# Rattus norvegicus Rrad – GTP-binding protein

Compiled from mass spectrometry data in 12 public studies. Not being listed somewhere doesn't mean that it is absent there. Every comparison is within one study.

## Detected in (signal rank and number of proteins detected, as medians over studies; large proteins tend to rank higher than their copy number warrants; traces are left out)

- right ventricle: no. 1700 of 5300 (1 study)
- left ventricle: no. 1700 of 5400 (1 study)
- right atrium: no. 1800 of 5700 (1 study)
- heart left ventricle: no. 1500 of 3300 (3 studies, 640 to 1800)
- left atrium: no. 2100 of 5600 (1 study)
- cardiomyocytes: no. 2100 of 4700 (2 studies, 2100 to 2200)
- heart: no. 2200 of 4600 (5 studies, 1000 to 2800)
- atrial cardiomyocytes: no. 2600 of 4400 (1 study)

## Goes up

- left ventricle of heart of adult male Wistar rats; LPS-induced septic shock vs saline control: 1.5x (n=6)